# palladin (Palld), Cavia porcellus [XP_013007132.1]

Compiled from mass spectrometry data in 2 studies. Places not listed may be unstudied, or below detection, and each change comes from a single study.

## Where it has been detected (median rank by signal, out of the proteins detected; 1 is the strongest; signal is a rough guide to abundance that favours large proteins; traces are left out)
choroid [#610 of 6700 (1 study)]
sclera [#630 of 6100 (1 study)]
retina [#4500 of 6600 (1 study)]

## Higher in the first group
left ventricle free wall of guinea pig hearts | aortic constriction plus isoproterenol heart failure vs sham control | 1.3-fold (n=4)

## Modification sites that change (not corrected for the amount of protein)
S105 phosphorylation (XP_013007132.1): left ventricle free wall of guinea pig hearts | aortic constriction plus isoproterenol heart failure vs sham control | 1.4-fold lower (n=4)
S126 phosphorylation (XP_013007132.1): left ventricle free wall of guinea pig hearts | aortic constriction plus isoproterenol heart failure vs sham control | 1.7-fold lower (n=4)
S35 phosphorylation (XP_013007132.1): left ventricle free wall of guinea pig hearts | aortic constriction plus isoproterenol heart failure vs sham control | 1.4-fold lower (n=4)
S403 phosphorylation (XP_013007132.1): left ventricle free wall of guinea pig hearts | aortic constriction plus isoproterenol heart failure vs sham control | 1.6-fold lower (n=4)
S53 phosphorylation (XP_013007132.1): left ventricle free wall of guinea pig hearts | aortic constriction plus isoproterenol heart failure vs sham control | 1.5-fold lower (n=4)
S60 phosphorylation (XP_013007132.1): left ventricle free wall of guinea pig hearts | aortic constriction plus isoproterenol heart failure vs sham control | 1.5-fold lower (n=4)
S885 phosphorylation (XP_013007132.1): left ventricle free wall of guinea pig hearts | aortic constriction plus isoproterenol heart failure vs sham control | 1.4-fold higher (n=4)